Mus musculus Ptges3l Putative protein PTGES3L

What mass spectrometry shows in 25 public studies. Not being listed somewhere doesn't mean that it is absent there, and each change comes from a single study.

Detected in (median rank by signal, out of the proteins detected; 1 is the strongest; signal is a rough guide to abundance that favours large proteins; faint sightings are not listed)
- spinal cord stem cell cultures | no. 1700 of 7700 (1 study)
- soleus muscle | no. 1800 of 4800 (3 studies, 1300 to 2100)
- gastrocnemius muscle | no. 1400 of 3100 (4 studies, 680 to 1900)
- tibialis anterior muscle | no. 1200 of 2000 (3 studies, 940 to 1300)
- skeletal muscle | no. 1700 of 3800 (7 studies, 730 to 2300)
- femur | no. 3000 of 6200 (1 study)
- heart | no. 2900 of 4900 (7 studies, 1000 to 4200)
- pelvis | no. 3200 of 6100 (1 study)
- forearm bone | no. 3300 of 6400 (1 study)
- Th17 cells | no. 3500 of 6000 (1 study)
- diaphragm | no. 3700 of 6100 (1 study)
- embryonic fibroblasts | no. 5300 of 9000 (1 study)

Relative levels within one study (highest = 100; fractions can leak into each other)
- skeletal muscle 100, heart 32, stomach 5, gonadal adipose tissue 4, down to large intestine 3

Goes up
- IgE and IL-33 vs untreated [cultured primary mouse mast cells]: quantified only in IgE + IL-33 (n=4)
- IL-4 and IL-33 vs untreated [cultured primary mouse mast cells]: quantified only in IL-4 + IL-33 (n=4)
- IgE, IL-4 and IL-33 vs untreated [cultured primary mouse mast cells]: quantified only in IgE + IL-4 + IL-33 (n=4)

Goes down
- COX10 knockout vs wild type [gastrocnemius muscle of adult male mice]: 2.2× (n=3)